# Density-regulated protein (Denr), Rattus norvegicus

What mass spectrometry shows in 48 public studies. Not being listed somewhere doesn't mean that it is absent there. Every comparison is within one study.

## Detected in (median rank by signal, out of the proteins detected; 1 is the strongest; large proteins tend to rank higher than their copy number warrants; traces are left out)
submandibular gland: no. 920 of 4700 (1 study)
cultured neuronal cells: no. 1300 of 6300 (1 study)
INS-1E cells: no. 1300 of 6300 (2 studies, 1200 to 1400)
PC12 cells: no. 1100 of 3900 (1 study)
cerebral cortex: no. 1100 of 3900 (1 study)
hippocampus: no. 1500 of 4800 (7 studies, 1100 to 1900)
NR8383 cells: no. 1700 of 6000 (1 study)
INS-1 cells: no. 1600 of 5000 (1 study)
trigeminal ganglion: no. 1600 of 4800 (1 study)
nucleus accumbens: no. 1900 of 5900 (2 studies, 1800 to 2100)
cardiomyocytes: no. 1700 of 4700 (2 studies, 870 to 2600)
medial prefrontal cortex: no. 1700 of 4500 (1 study)
kidney: no. 2200 of 7300 (3 studies, 1500 to 3400)
visual cortex: no. 1200 of 1900 (1 study)
lung: no. 2300 of 7600 (2 studies, 1700 to 2900)
heart: no. 1900 of 4600 (5 studies, 1200 to 2400)
cortical neurons: no. 1600 of 3300 (2 studies, 560 to 2700)
bone marrow mesenchymal stromal cells: no. 2500 of 7300 (1 study)
neurointermediate lobe of pituitary: no. 2500 of 7000 (1 study)
oligodendrocyte precursor cells: no. 1900 of 3400 (1 study)
heart left ventricle: no. 2000 of 3900 (1 study)
skeletal muscle: no. 2000 of 3400 (1 study)
liver: no. 2200 of 4100 (5 studies, 990 to 2300)
cerebellar white matter: no. 2400 of 4900 (1 study)
kidney tubules: no. 2800 of 5900 (1 study)
spinal cord: no. 3000 of 6700 (2 studies, 2900 to 3100)
left atrium: no. 2800 of 5600 (1 study)
frontal cortex: no. 2900 of 5800 (2 studies, 2500 to 3300)
testis: no. 2900 of 5600 (1 study)
cerebellum molecular layer: no. 2800 of 5100 (1 study)
right ventricle: no. 3000 of 5300 (1 study)
right atrium: no. 3200 of 5700 (1 study)
left ventricle: no. 3100 of 5400 (1 study)
glomerulus: no. 3500 of 6200 (1 study)
medial amygdala: no. 3000 of 4500 (1 study)

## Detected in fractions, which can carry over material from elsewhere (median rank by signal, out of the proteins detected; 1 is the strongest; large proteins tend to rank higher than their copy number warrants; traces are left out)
INS-1E cells, cytoplasm: no. 520 of 6800 (1 study)
cultured neuronal cells, culture medium: no. 820 of 2900 (1 study)

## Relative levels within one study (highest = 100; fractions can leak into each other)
skeletal muscle 100, testis 70, lung 62, kidney 48
fractions of INS-1E cells: cytoplasm 100, whole 23, membranes 5, nucleus 1

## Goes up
angiotumoroids of primary rat breast tumor cells co-cultured with adipose-derived microvascular fragments in low-attachment culture vs spheroids of rat adipose-derived microvascular fragments grown in low-attachment culture; angiotumoroid (tumor cells plus microvascular fragments) vs microvascular fragment spheroid: 2× (n=4)

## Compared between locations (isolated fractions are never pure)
femoral bone tissue of rats; defect callus with scaffold vs contralateral bone, diabetic rats, 21 days: 1.4× higher (n=4)
Rattus norvegicus INS-1E cells; cytoplasm vs total lysate: 3.2× higher (n=3)
Rattus norvegicus INS-1E cells; membrane fraction vs total lysate: 6.1× lower (n=3)
Rattus norvegicus INS-1E cells; nucleus vs total lysate: 21× lower (n=3)
Rattus norvegicus; leg muscle vs kidney: 2.2× higher (n=4)